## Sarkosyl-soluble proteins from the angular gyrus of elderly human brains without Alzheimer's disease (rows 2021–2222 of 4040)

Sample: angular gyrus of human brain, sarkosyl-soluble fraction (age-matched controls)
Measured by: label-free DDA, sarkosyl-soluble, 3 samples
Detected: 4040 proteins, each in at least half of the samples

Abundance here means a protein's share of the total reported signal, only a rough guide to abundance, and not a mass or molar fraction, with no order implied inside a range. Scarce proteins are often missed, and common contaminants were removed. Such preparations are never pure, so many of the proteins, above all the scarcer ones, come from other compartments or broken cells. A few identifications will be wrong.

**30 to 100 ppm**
{"gene_name": "AARSD1", "description": "Alanyl-tRNA editing protein Aarsd1", "annotated_in": "cytoplasm"}
{"gene_name": "ABHD17B", "description": "Alpha/beta hydrolase domain-containing protein 17B", "annotated_in": "cell membrane and recycling endosome membrane"}
{"gene_name": "ACIN1", "description": "Apoptotic chromatin condensation inducer in the nucleus", "annotated_in": "nucleus and nucleoplasm"}
{"gene_name": "AIDA", "description": "Axin interactor, dorsalization-associated protein", "annotated_in": ""}
{"gene_name": "AIMP1", "description": "Aminoacyl tRNA synthase complex-interacting multifunctional protein 1", "annotated_in": "nucleus and cytoplasm"}
{"gene_name": "AJM1", "description": "Apical junction component 1 homolog", "annotated_in": "apical cell membrane and cell projection"}
{"gene_name": "ANO6", "description": "Anoctamin-6", "annotated_in": "cell membrane"}
{"gene_name": "APBB1", "description": "Amyloid beta precursor protein binding family B member 1", "annotated_in": "cell membrane and cytoplasm"}
{"gene_name": "APOL2", "description": "Apolipoprotein L2", "annotated_in": "cytoplasm"}
{"gene_name": "ARFGAP2", "description": "ADP-ribosylation factor GTPase-activating protein 2", "annotated_in": "cytoplasm and Golgi"}
{"gene_name": "ARHGEF9", "description": "Rho guanine nucleotide exchange factor 9", "annotated_in": "cytoplasm and postsynaptic density"}
{"gene_name": "ARL15", "description": "ADP-ribosylation factor-like protein 15", "annotated_in": ""}
{"gene_name": "ARMC8", "description": "Armadillo repeat-containing protein 8", "annotated_in": "nucleus and cytoplasm"}
{"gene_name": "ARMCX3", "description": "Armadillo repeat-containing X-linked protein 3", "annotated_in": "mitochondrion and cytoplasm"}
{"gene_name": "ARPC5L", "description": "Actin-related protein 2/3 complex subunit 5-like protein", "annotated_in": "cytoplasm and cytoskeleton"}
{"gene_name": "ASAP1", "description": "Arf-GAP with SH3 domain, ANK repeat and PH domain-containing protein 1", "annotated_in": "cytoplasm and membrane"}
{"gene_name": "ASPA", "description": "Aspartoacylase", "annotated_in": "cytoplasm and nucleus"}
{"gene_name": "ATL2", "description": "Atlastin-2", "annotated_in": "endoplasmic reticulum"}
{"gene_name": "ATP12A", "description": "Potassium-transporting ATPase alpha chain 2", "annotated_in": "apical cell membrane"}
{"gene_name": "ATP4A", "description": "Potassium-transporting ATPase alpha chain 1", "annotated_in": "apical cell membrane"}
{"gene_name": "B2M", "description": "Beta-2-microglobulin", "annotated_in": "secreted and cell surface"}
{"gene_name": "BROX", "description": "BRO1 domain-containing protein BROX", "annotated_in": "nucleus"}
{"gene_name": "BRSK1", "description": "Serine/threonine-protein kinase BRSK1", "annotated_in": "cytoplasm and nucleus"}
{"gene_name": "BTN2A1", "description": "Butyrophilin subfamily 2 member A1", "annotated_in": "membrane"}
{"gene_name": "C11orf54", "description": "Ester hydrolase C11orf54", "annotated_in": "nucleus and cytoplasm"}
{"gene_name": "CARNS1", "description": "Carnosine synthase 1", "annotated_in": ""}
{"gene_name": "CDIPT", "description": "CDP-diacylglycerol--inositol 3-phosphatidyltransferase", "annotated_in": "endoplasmic reticulum and cell membrane"}
{"gene_name": "CEP170B", "description": "Centrosomal protein of 170 kDa protein B", "annotated_in": "cytoplasm and cytoskeleton"}
{"gene_name": "CERS1", "description": "Ceramide synthase 1", "annotated_in": "endoplasmic reticulum"}
{"gene_name": "CHCHD3", "description": "MICOS complex subunit MIC19", "annotated_in": "mitochondrion and cytoplasm"}
{"gene_name": "CHMP3", "description": "Charged multivesicular body protein 3", "annotated_in": "cytoplasm and cytosol"}
{"gene_name": "CHMP7", "description": "Charged multivesicular body protein 7", "annotated_in": "cytoplasm and nucleus"}
{"gene_name": "CLVS2", "description": "Clavesin-2", "annotated_in": "Golgi and cytoplasmic vesicle"}
{"gene_name": "COL1A2", "description": "Collagen alpha-2(I) chain", "annotated_in": "secreted and extracellular space"}
{"gene_name": "COPS7A", "description": "COP9 signalosome complex subunit 7a", "annotated_in": "cytoplasm and nucleus"}
{"gene_name": "COX7A2L", "description": "Cytochrome c oxidase subunit 7A2-like, mitochondrial", "annotated_in": "mitochondrion"}
{"gene_name": "CPNE1", "description": "Copine-1", "annotated_in": "nucleus and cytoplasm"}
{"gene_name": "CRBN", "description": "Protein cereblon", "annotated_in": "cytoplasm and nucleus"}
{"gene_name": "DAAM2", "description": "Disheveled-associated activator of morphogenesis 2", "annotated_in": ""}
{"gene_name": "DCN", "description": "Decorin", "annotated_in": "secreted and extracellular space"}
{"gene_name": "DCTN6", "description": "Dynactin subunit 6", "annotated_in": "cytoplasm and cytoskeleton"}
{"gene_name": "DGKE", "description": "Diacylglycerol kinase epsilon", "annotated_in": "membrane and cytoplasm"}
{"gene_name": "DGKG", "description": "Diacylglycerol kinase gamma", "annotated_in": "membrane and cytoplasm"}
{"gene_name": "DGLUCY", "description": "D-glutamate cyclase, mitochondrial", "annotated_in": "mitochondrion"}
{"gene_name": "DHRS7B", "description": "Dehydrogenase/reductase SDR family member 7B", "annotated_in": "endoplasmic reticulum"}
{"gene_name": "DNAJC13", "description": "DnaJ homolog subfamily C member 13", "annotated_in": "early endosome and early endosome membrane"}
{"gene_name": "DNPH1", "description": "5-hydroxymethyl-dUMP N-hydrolase", "annotated_in": "cytoplasm and nucleus"}
{"gene_name": "DUT", "description": "Deoxyuridine 5'-triphosphate nucleotidohydrolase, mitochondrial", "annotated_in": "nucleus and mitochondrion"}
{"gene_name": "EIF3F", "description": "Eukaryotic translation initiation factor 3 subunit F", "annotated_in": "cytoplasm"}
{"gene_name": "EIF4G3", "description": "Eukaryotic translation initiation factor 4 gamma 3", "annotated_in": ""}
{"gene_name": "EIF5B", "description": "Eukaryotic translation initiation factor 5B", "annotated_in": "cytoplasm"}
{"gene_name": "EIPR1", "description": "EARP and GARP complex-interacting protein 1", "annotated_in": "Golgi"}
{"gene_name": "ELOB", "description": "Elongin-B", "annotated_in": "nucleus"}
{"gene_name": "EMD", "description": "Emerin", "annotated_in": "nucleus"}
{"gene_name": "EPB42", "description": "Protein 4.2", "annotated_in": "cell membrane and cytoplasm"}
{"gene_name": "EPM2AIP1", "description": "EPM2A-interacting protein 1", "annotated_in": "endoplasmic reticulum"}
{"gene_name": "EVL", "description": "Ena/VASP-like protein", "annotated_in": "cytoplasm and cytoskeleton"}
{"gene_name": "EXOG", "description": "Nuclease EXOG, mitochondrial", "annotated_in": "mitochondrion"}
{"gene_name": "FAM169A", "description": "Soluble lamin-associated protein of 75 kDa", "annotated_in": "nucleus"}
{"gene_name": "FAM171A1", "description": "Protein FAM171A1", "annotated_in": "cell membrane"}
{"gene_name": "FCSK", "description": "L-fucose kinase", "annotated_in": ""}
{"gene_name": "FN1", "description": "Fibronectin", "annotated_in": "secreted and extracellular space"}
{"gene_name": "FRRS1L", "description": "DOMON domain-containing protein FRRS1L", "annotated_in": "cell membrane and synapse"}
{"gene_name": "FUNDC2", "description": "FUN14 domain-containing protein 2", "annotated_in": "mitochondrion and nucleus"}
{"gene_name": "GAS7", "description": "Growth arrest-specific protein 7", "annotated_in": "cytoplasm"}
{"gene_name": "GBA2", "description": "Non-lysosomal glucosylceramidase", "annotated_in": "endoplasmic reticulum and Golgi"}
{"gene_name": "GCA", "description": "Grancalcin", "annotated_in": "cytoplasm and cytoplasmic granule membrane"}
{"gene_name": "GFOD1", "description": "Glucose-fructose oxidoreductase domain-containing protein 1", "annotated_in": "secreted"}
{"gene_name": "GGCT", "description": "Gamma-glutamylcyclotransferase", "annotated_in": ""}
{"gene_name": "GHDC", "description": "GH3 domain-containing protein", "annotated_in": "endoplasmic reticulum and nucleus"}
{"gene_name": "GLYR1", "description": "Cytokine-like nuclear factor N-PAC", "annotated_in": "nucleus and chromosome"}
{"gene_name": "GPD1", "description": "Glycerol-3-phosphate dehydrogenase [NAD(+)], cytoplasmic", "annotated_in": "cytoplasm"}
{"gene_name": "GRIA4", "description": "Glutamate receptor 4", "annotated_in": "cell membrane and postsynaptic cell membrane"}
{"gene_name": "GRIPAP1", "description": "GRIP1-associated protein 1", "annotated_in": "early endosome membrane and recycling endosome membrane"}
{"gene_name": "GSPT1", "description": "Eukaryotic peptide chain release factor GTP-binding subunit ERF3A", "annotated_in": ""}
{"gene_name": "GYS1", "description": "Glycogen [starch] synthase, muscle", "annotated_in": ""}
{"gene_name": "H1-4", "description": "Histone H1.4", "annotated_in": "nucleus and chromosome"}
{"gene_name": "HCN2", "description": "Potassium/sodium hyperpolarization-activated cyclic nucleotide-gated channel 2", "annotated_in": "cell membrane"}
{"gene_name": "HDGFL3", "description": "Hepatoma-derived growth factor-related protein 3", "annotated_in": "nucleus"}
{"gene_name": "HIGD2A", "description": "HIG1 domain family member 2A, mitochondrial", "annotated_in": "mitochondrion"}
{"gene_name": "HNRNPAB", "description": "Heterogeneous nuclear ribonucleoprotein A/B", "annotated_in": "nucleus and cytoplasm"}
{"gene_name": "INPP1", "description": "Inositol polyphosphate 1-phosphatase", "annotated_in": ""}
{"gene_name": "ISOC1", "description": "Isochorismatase domain-containing protein 1", "annotated_in": ""}
{"gene_name": "ITIH5", "description": "Inter-alpha-trypsin inhibitor heavy chain H5", "annotated_in": "secreted"}
{"gene_name": "JUP", "description": "Junction plakoglobin", "annotated_in": "cell junction and adherens junction"}
{"gene_name": "KCTD12", "description": "BTB/POZ domain-containing protein KCTD12", "annotated_in": "presynaptic cell membrane and postsynaptic cell membrane"}
{"gene_name": "KDSR", "description": "3-ketodihydrosphingosine reductase", "annotated_in": "endoplasmic reticulum"}
{"gene_name": "KPNA3", "description": "Importin subunit alpha-4", "annotated_in": "cytoplasm and nucleus"}
{"gene_name": "KPNA4", "description": "Importin subunit alpha-3", "annotated_in": "cytoplasm and nucleus"}
{"gene_name": "LACTB", "description": "Serine beta-lactamase-like protein LACTB, mitochondrial", "annotated_in": "mitochondrion"}
{"gene_name": "LHPP", "description": "Phospholysine phosphohistidine inorganic pyrophosphate phosphatase", "annotated_in": "cytoplasm and nucleus"}
{"gene_name": "LIMK1", "description": "LIM domain kinase 1", "annotated_in": "cytoplasm and nucleus"}
{"gene_name": "LIN7A", "description": "Protein lin-7 homolog A", "annotated_in": "cell membrane and basolateral cell membrane"}
{"gene_name": "LIPE", "description": "Hormone-sensitive lipase", "annotated_in": "cell membrane and membrane"}
{"gene_name": "LMNB1", "description": "Lamin-B1", "annotated_in": "nucleus"}
{"gene_name": "LRRC73", "description": "Leucine-rich repeat-containing protein 73", "annotated_in": ""}
{"gene_name": "LRSAM1", "description": "E3 ubiquitin-protein ligase LRSAM1", "annotated_in": "cytoplasm"}
{"gene_name": "LYPLAL1", "description": "Lysophospholipase-like protein 1", "annotated_in": "cytoplasm and cytosol"}
{"gene_name": "MAP6", "description": "Microtubule-associated protein 6", "annotated_in": "cytoplasm and cytoskeleton"}
{"gene_name": "MAPRE1", "description": "Microtubule-associated protein RP/EB family member 1", "annotated_in": "cytoplasm and cytoskeleton"}
{"gene_name": "MARK2", "description": "Serine/threonine-protein kinase MARK2", "annotated_in": "cell membrane and cytoplasm"}
{"gene_name": "MRI1", "description": "Methylthioribose-1-phosphate isomerase", "annotated_in": "nucleus and cytoplasm"}
{"gene_name": "MRPL19", "description": "Large ribosomal subunit protein bL19m", "annotated_in": "mitochondrion"}
{"gene_name": "MRPS18B", "description": "Small ribosomal subunit protein mS40", "annotated_in": "mitochondrion"}
{"gene_name": "MTCL3", "description": "Microtubule cross-linking factor 3", "annotated_in": "membrane"}
{"gene_name": "MTFR1L", "description": "Mitochondrial fission regulator 1-like", "annotated_in": "mitochondrion"}
{"gene_name": "NCS1", "description": "Neuronal calcium sensor 1", "annotated_in": "Golgi and postsynaptic density"}
{"gene_name": "NDUFA7", "description": "NADH dehydrogenase [ubiquinone] 1 alpha subcomplex subunit 7", "annotated_in": "mitochondrion"}
{"gene_name": "NDUFAB1", "description": "Acyl carrier protein, mitochondrial", "annotated_in": "mitochondrion"}
{"gene_name": "NEDD4", "description": "E3 ubiquitin-protein ligase NEDD4", "annotated_in": "cytoplasm and nucleus"}
{"gene_name": "NME3", "description": "Nucleoside diphosphate kinase 3", "annotated_in": "mitochondrion and cytoplasm"}
{"gene_name": "NMRAL1", "description": "NmrA-like family domain-containing protein 1", "annotated_in": "cytoplasm and perinuclear region"}
{"gene_name": "NOP56", "description": "Nucleolar protein 56", "annotated_in": "nucleus and nucleolus"}
{"gene_name": "OSTF1", "description": "Osteoclast-stimulating factor 1", "annotated_in": "cytoplasm"}
{"gene_name": "OXSM", "description": "3-oxoacyl-[acyl-carrier-protein] synthase, mitochondrial", "annotated_in": "mitochondrion"}
{"gene_name": "OXSR1", "description": "Serine/threonine-protein kinase OSR1", "annotated_in": "cytoplasm"}
{"gene_name": "PABPN1", "description": "Polyadenylate-binding protein 2", "annotated_in": "nucleus and cytoplasm"}
{"gene_name": "PDE1A", "description": "Dual specificity calcium/calmodulin-dependent 3',5'-cyclic nucleotide phosphodiesterase 1A", "annotated_in": ""}
{"gene_name": "PDLIM5", "description": "PDZ and LIM domain protein 5", "annotated_in": "postsynaptic density and presynapse"}
{"gene_name": "PELO", "description": "Protein pelota homolog", "annotated_in": "cytoplasm"}
{"gene_name": "PITPNM3", "description": "Membrane-associated phosphatidylinositol transfer protein 3", "annotated_in": "endomembrane system"}
{"gene_name": "PLA2G6", "description": "85/88 kDa calcium-independent phospholipase A2", "annotated_in": "cytoplasm and cell membrane"}
{"gene_name": "PNPO", "description": "Pyridoxine-5'-phosphate oxidase", "annotated_in": ""}
{"gene_name": "PPM1A", "description": "Protein phosphatase 1A", "annotated_in": "nucleus and cytoplasm"}
{"gene_name": "PPOX", "description": "Protoporphyrinogen oxidase", "annotated_in": "mitochondrion"}
{"gene_name": "PRUNE2", "description": "Protein prune homolog 2", "annotated_in": "cytoplasm"}
{"gene_name": "PSD", "description": "PH and SEC7 domain-containing protein 1", "annotated_in": "cell membrane and cell projection"}
{"gene_name": "PSMA5", "description": "Proteasome subunit alpha type-5", "annotated_in": "cytoplasm and nucleus"}
{"gene_name": "PTBP2", "description": "Polypyrimidine tract-binding protein 2", "annotated_in": "nucleus"}
{"gene_name": "PTPRT", "description": "Receptor-type tyrosine-protein phosphatase T", "annotated_in": "membrane"}
{"gene_name": "RAB31", "description": "Ras-related protein Rab-31", "annotated_in": "Golgi and early endosome"}
{"gene_name": "RAB39B", "description": "Ras-related protein Rab-39B", "annotated_in": "cell membrane and cytoplasmic vesicle membrane"}
{"gene_name": "RAE1", "description": "mRNA export factor RAE1", "annotated_in": "cytoplasm and nucleus"}
{"gene_name": "RANBP6", "description": "Ran-binding protein 6", "annotated_in": "cytoplasm and nucleus"}
{"gene_name": "RAP2B", "description": "Ras-related protein Rap-2b", "annotated_in": "recycling endosome membrane"}
{"gene_name": "RBBP4", "description": "Histone-binding protein RBBP4", "annotated_in": "nucleus and chromosome"}
{"gene_name": "REEP2", "description": "Receptor expression-enhancing protein 2", "annotated_in": "membrane"}
{"gene_name": "RESF1", "description": "Retroelement silencing factor 1", "annotated_in": "nucleus"}
{"gene_name": "RFK", "description": "Riboflavin kinase", "annotated_in": "cytoplasm"}
{"gene_name": "RIMBP2", "description": "RIMS-binding protein 2", "annotated_in": "cell membrane and synapse"}
{"gene_name": "RP2", "description": "Protein XRP2", "annotated_in": "cell membrane and cell projection"}
{"gene_name": "RPGR", "description": "X-linked retinitis pigmentosa GTPase regulator", "annotated_in": "cytoplasm and cytoskeleton"}
{"gene_name": "RPL19", "description": "Large ribosomal subunit protein eL19", "annotated_in": "cytoplasm"}
{"gene_name": "RPS20", "description": "Small ribosomal subunit protein uS10", "annotated_in": "cytoplasm"}
{"gene_name": "RPS29", "description": "Small ribosomal subunit protein uS14", "annotated_in": "cytoplasm and cytosol"}
{"gene_name": "RRM2B", "description": "Ribonucleoside-diphosphate reductase subunit M2 B", "annotated_in": "cytoplasm and nucleus"}
{"gene_name": "RSL1D1", "description": "Ribosomal L1 domain-containing protein 1", "annotated_in": "nucleus and nucleolus"}
{"gene_name": "SACS", "description": "Sacsin", "annotated_in": "cytoplasm"}
{"gene_name": "SAFB", "description": "Scaffold attachment factor B1", "annotated_in": "nucleus"}
{"gene_name": "SERPINA3", "description": "Alpha-1-antichymotrypsin", "annotated_in": "secreted"}
{"gene_name": "SEZ6L", "description": "Seizure 6-like protein", "annotated_in": "endoplasmic reticulum"}
{"gene_name": "SGSM1", "description": "Small G protein signaling modulator 1", "annotated_in": "Golgi and cytoplasmic vesicle membrane"}
{"gene_name": "SH2D5", "description": "SH2 domain-containing protein 5", "annotated_in": "postsynaptic density"}
{"gene_name": "SH3GL3", "description": "Endophilin-A3", "annotated_in": "cytoplasm and early endosome membrane"}
{"gene_name": "SLC25A40", "description": "Mitochondrial glutathione transporter SLC25A40", "annotated_in": "mitochondrion"}
{"gene_name": "SLC9A1", "description": "Sodium/hydrogen exchanger 1", "annotated_in": "cell membrane and basolateral cell membrane"}
{"gene_name": "SLIRP", "description": "SRA stem-loop-interacting RNA-binding protein, mitochondrial", "annotated_in": "mitochondrion and nucleus"}
{"gene_name": "SLK", "description": "STE20-like serine/threonine-protein kinase", "annotated_in": "cytoplasm"}
{"gene_name": "SMAP2", "description": "Stromal membrane-associated protein 2", "annotated_in": "cytoplasm"}
{"gene_name": "SNRPD1", "description": "Small nuclear ribonucleoprotein Sm D1", "annotated_in": "cytoplasm and cytosol"}
{"gene_name": "SNRPD3", "description": "Small nuclear ribonucleoprotein Sm D3", "annotated_in": "cytoplasm and cytosol"}
{"gene_name": "SNTB2", "description": "Beta-2-syntrophin", "annotated_in": "membrane and cytoplasmic vesicle"}
{"gene_name": "SNX30", "description": "Sorting nexin-30", "annotated_in": "early endosome membrane"}
{"gene_name": "SORBS3", "description": "Vinexin", "annotated_in": "cell junction and cytoplasm"}
{"gene_name": "SPATA18", "description": "Mitochondria-eating protein", "annotated_in": "cytoplasm and cytosol"}
{"gene_name": "SRGAP2", "description": "SLIT-ROBO Rho GTPase-activating protein 2", "annotated_in": "cell membrane and cell projection"}
{"gene_name": "SRSF10", "description": "Serine/arginine-rich splicing factor 10", "annotated_in": "nucleus and cytoplasm"}
{"gene_name": "SRSF2", "description": "Serine/arginine-rich splicing factor 2", "annotated_in": "nucleus and nucleoplasm"}
{"gene_name": "SRSF3", "description": "Serine/arginine-rich splicing factor 3", "annotated_in": "nucleus and cytoplasm"}
{"gene_name": "SSR4", "description": "Translocon-associated protein subunit delta", "annotated_in": "endoplasmic reticulum"}
{"gene_name": "STK32C", "description": "Serine/threonine-protein kinase 32C", "annotated_in": ""}
{"gene_name": "STOML2", "description": "Stomatin-like protein 2, mitochondrial", "annotated_in": "cell membrane and mitochondrion"}
{"gene_name": "STRN", "description": "Striatin", "annotated_in": "cytoplasm and membrane"}
{"gene_name": "TBC1D10B", "description": "TBC1 domain family member 10B", "annotated_in": "cytoplasm and cell membrane"}
{"gene_name": "TBCE", "description": "Tubulin-specific chaperone E", "annotated_in": "cytoplasm and cytoskeleton"}
{"gene_name": "TFRC", "description": "Transferrin receptor protein 1", "annotated_in": "cell membrane and melanosome"}
{"gene_name": "THEM6", "description": "Protein THEM6", "annotated_in": "secreted"}
{"gene_name": "TIPRL", "description": "TIP41-like protein", "annotated_in": "cytoplasm"}
{"gene_name": "TKFC", "description": "Triokinase/FMN cyclase", "annotated_in": ""}
{"gene_name": "TMED2", "description": "Transmembrane emp24 domain-containing protein 2", "annotated_in": "cytoplasmic vesicle membrane and cytoplasmic vesicle"}
{"gene_name": "TMED9", "description": "Transmembrane emp24 domain-containing protein 9", "annotated_in": "endoplasmic reticulum and Golgi"}
{"gene_name": "TMEM35A", "description": "Novel acetylcholine receptor chaperone", "annotated_in": "peroxisome and cytoplasmic vesicle"}
{"gene_name": "TMLHE", "description": "Trimethyllysine dioxygenase, mitochondrial", "annotated_in": "mitochondrion"}
{"gene_name": "TMX2", "description": "Thioredoxin-related transmembrane protein 2", "annotated_in": "endoplasmic reticulum and mitochondrion"}
{"gene_name": "TNS1", "description": "Tensin-1", "annotated_in": "cell surface and cell junction"}
{"gene_name": "TPD52L1", "description": "Tumor protein D53", "annotated_in": ""}
{"gene_name": "TPPP3", "description": "Tubulin polymerization-promoting protein family member 3", "annotated_in": "cytoplasm and cytoskeleton"}
{"gene_name": "TRAPPC14", "description": "Trafficking protein particle complex subunit 14", "annotated_in": "cytoplasm and cytoskeleton"}
{"gene_name": "TTR", "description": "Transthyretin", "annotated_in": "secreted and cytoplasm"}
{"gene_name": "UAP1", "description": "UDP-N-acetylhexosamine pyrophosphorylase", "annotated_in": "cytoplasm and cytosol"}
{"gene_name": "UBA5", "description": "Ubiquitin-like modifier-activating enzyme 5", "annotated_in": "cytoplasm and nucleus"}
{"gene_name": "UBE2K", "description": "Ubiquitin-conjugating enzyme E2 K", "annotated_in": "cytoplasm"}
{"gene_name": "UBE2V1", "description": "Ubiquitin-conjugating enzyme E2 variant 1", "annotated_in": "nucleus"}
{"gene_name": "USP11", "description": "Ubiquitin carboxyl-terminal hydrolase 11", "annotated_in": "nucleus and cytoplasm"}
{"gene_name": "USP15", "description": "Ubiquitin carboxyl-terminal hydrolase 15", "annotated_in": "cytoplasm and nucleus"}
{"gene_name": "USP8", "description": "Ubiquitin carboxyl-terminal hydrolase 8", "annotated_in": "cytoplasm and nucleus"}
{"gene_name": "VCPIP1", "description": "Deubiquitinating protein VCPIP1", "annotated_in": "nucleus and cytoplasm"}
{"gene_name": "VPS26A", "description": "Vacuolar protein sorting-associated protein 26A", "annotated_in": "cytoplasm and endosome membrane"}
{"gene_name": "WNK2", "description": "Serine/threonine-protein kinase WNK2", "annotated_in": "cytoplasm and cell membrane"}
{"gene_name": "YARS2", "description": "Tyrosine--tRNA ligase, mitochondrial", "annotated_in": "mitochondrion"}
{"gene_name": "YKT6", "description": "Synaptobrevin homolog YKT6", "annotated_in": "cytoplasm and cytosol"}
{"gene_name": "ZZEF1", "description": "Zinc finger ZZ-type and EF-hand domain-containing protein 1", "annotated_in": ""}